**CELE_F55H12.4 (DB domain-containing protein) in Caenorhabditis elegans**

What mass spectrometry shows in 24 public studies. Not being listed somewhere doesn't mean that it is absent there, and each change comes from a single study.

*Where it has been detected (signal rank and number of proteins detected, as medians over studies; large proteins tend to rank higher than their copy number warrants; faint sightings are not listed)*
  dauer larva; no. 510 of 3100 (1 study)
  whole body; no. 670 of 4900 (6 studies, 320 to 800)
  adult worm; no. 500 of 2100 (1 study)
  young adult; no. 930 of 4900 (3 studies, 490 to 1600)
  whole worm; no. 580 of 1400 (1 study)
  whole animal; no. 1100 of 4700 (4 studies, 780 to 1900)
  whole organism; no. 1500 of 4100 (6 studies, 570 to 3500)
  larva; no. 1400 of 3300 (1 study)

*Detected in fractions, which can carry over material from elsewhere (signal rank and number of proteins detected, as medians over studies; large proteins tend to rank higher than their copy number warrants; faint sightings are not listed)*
  whole-animal lysate, soluble fraction; no. 1100 of 4000 (1 study)

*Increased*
  adult day 10 vs adult day 1 [single whole adult Caenorhabditis elegans worms]: 2x (n=10)
  adult day 5 vs adult day 1 [single whole adult Caenorhabditis elegans worms]: 2.6x (n=11)
  mobility class C vs mobility class A [single whole aged Caenorhabditis elegans worms]: 1.8x (n=10)
  mobility class C vs mobility class B [single whole aged Caenorhabditis elegans worms]: 1.6x (n=10)
  UV-B (60 mJ/cm2, 6 h) vs mock treatment [whole L1 larvae of Caenorhabditis elegans (wild type N2)]: 1.8x (n=5)
  UV-B (60 mJ/cm2, 6 h) vs mock treatment [whole L1 larvae of Caenorhabditis elegans lin-52(n771) mutants]: 1.6x (n=5)
  added Hsp17 vs no added chaperone [soluble fraction of lysate from non-synchronized hsp-17 deletion Caenorhabditis elegans heated at 37 °C]: 1.8x (n=4)
  ncl-1 RNAi vs control RNAi at adult day 12 [whole adult Caenorhabditis elegans worms fed E. coli HT115]: 1.6x (n=5)

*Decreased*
  L3 larvae (exiting dauer) vs dauer larvae [whole daf-2(e1370) mutant Caenorhabditis elegans larvae]: 8.7x (n=3)
  day 15 vs day 1 of adulthood, wild type [whole adult C. elegans worms]: 2.1x (n=4)
  vhl-1(ok161) mutant vs wild type [young adult Caenorhabditis elegans worms]: 3.2x (n=3)
  200 µg/mL silica nanoparticles vs water mock control [whole 4-day-old adult Caenorhabditis elegans EG1285 unc-47p::GFP GABAergic reporter worms]: 1.7x (n=6)